Title: Sus scrofa CTSD Cathepsin D

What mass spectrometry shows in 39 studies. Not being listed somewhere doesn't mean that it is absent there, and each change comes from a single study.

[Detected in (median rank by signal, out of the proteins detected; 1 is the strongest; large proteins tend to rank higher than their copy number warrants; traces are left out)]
  pituitary gland | rank 36 of 6400 (1 study)
  pancreatic ductal organoids | rank 110 of 8300 (1 study)
  stomach fundus | rank 58 of 2400 (1 study)
  proximal colon | rank 120 of 3500 (1 study)
  lung | rank 110 of 2800 (2 studies, 26 to 190)
  stomach pylorus | rank 140 of 3000 (1 study)
  cerebral cortex | rank 210 of 4600 (1 study)
  cecum | rank 200 of 3500 (1 study)
  distal colon | rank 190 of 3200 (1 study)
  glomerulus | rank 120 of 1400 (1 study)
  pancreas | rank 290 of 6500 (2 studies)
  liver | rank 250 of 3700 (2 studies, 220 to 280)
  caudate nucleus | rank 300 of 5100 (1 study)
  lung lower lobe | rank 240 of 3200 (1 study)
  anterior pituitary cells | rank 350 of 6400 (1 study)
  lung upper lobe | rank 240 of 2900 (1 study)
  lung | rank 290 of 4200 (2 studies, 210 to 360)
  duodenum | rank 300 of 3500 (1 study)
  granulosa cells | rank 320 of 3700 (2 studies, 150 to 480)
  airway leukocytes | rank 280 of 2400 (1 study)
  retina | rank 150 of 630 (2 studies, 140 to 160)
  kidney | rank 350 of 3300 (1 study)
  heart | rank 290 of 2400 (1 study)
  breast | rank 310 of 2200 (1 study)
  endometrium | rank 480 of 5100 (1 study)
  heart left ventricle | rank 360 of 2400 (2 studies, 350 to 370)
  feces (microbial community with Sus scrofa domesticus) | rank 100 of 160 (1 study)
  ileum | rank 510 of 3300 (1 study)
  cerebrospinal fluid | rank 250 of 740 (1 study)
  artery | rank 440 of 2100 (1 study)
  oocytes | rank 450 of 1700 (1 study)
  jejunum | rank 420 of 1300 (1 study)
  jejunum (Sus scrofa domesticus with Porcine epidemic diarrhea virus) | rank 410 of 1300 (1 study)
  skeletal muscle | rank 520 of 1900 (2 studies, 480 to 560)
  peripheral blood mononuclear cells | rank 660 of 2800 (1 study)
  jejunum | rank 800 of 3500 (1 study)
  longissimus dorsi muscle | rank 1000 of 5100 (1 study)
  blood plasma | rank 480 of 1000 (1 study)
  fermented sausage (Sus scrofa with Lactococcus lactis) | rank 770 of 1900 (1 study)

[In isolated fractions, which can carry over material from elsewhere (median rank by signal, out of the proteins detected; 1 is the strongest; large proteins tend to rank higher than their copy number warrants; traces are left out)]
  kidney, cytosol | rank 200 of 1600 (1 study)
  liver, microsomes | rank 220 of 1800 (1 study)
  liver, microsomes | rank 220 of 1600 (1 study)
  liver, cytosol | rank 260 of 1300 (1 study)
  blood plasma, depleted of abundant proteins | rank 270 of 1100 (1 study)
  gastric parietal cells, stimulation-associated vesicles | rank 440 of 2400 (1 study)
  seminal plasma, extracellular vesicles | rank 340 of 1200 (1 study)

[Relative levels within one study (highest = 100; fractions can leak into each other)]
  proximal colon 100, distal colon 57, jejunum 56

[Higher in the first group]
  longissimus dorsi muscle of large-body Lijiang pigs; 6 months vs 0 months old, large-body Lijiang pigs: 1.8x (n=3)
  longissimus dorsi muscle of small-body Lijiang pigs; 6 months vs 0 months old, small-body Lijiang pigs: 3.4x (n=3)
  skeletal muscle (tibialis cranialis) of 3.5-month-old pigs; Duchenne muscular dystrophy model (DMD exon 52 deletion) vs wild type: 2.3x (n=3)

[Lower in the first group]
  liver microsomes of Göttingen minipigs; postnatal day 7 vs adult: 2.1x (n=4)
  liver microsomes of Göttingen minipigs; postnatal day 3 vs adult: 2.6x (n=4)
  liver microsomes of Göttingen minipigs; postnatal day 1 vs adult: 2.2x (n=4)
  liver microsomes of adult Göttingen minipigs; female vs male: 2.6x (n=4)

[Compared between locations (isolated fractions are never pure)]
  gastrointestinal mucus of adult pig; distal colon vs proximal colon: 1.8x lower (n=3)
  gastrointestinal mucus of adult pig; jejunum vs proximal colon: 1.6x lower (n=3)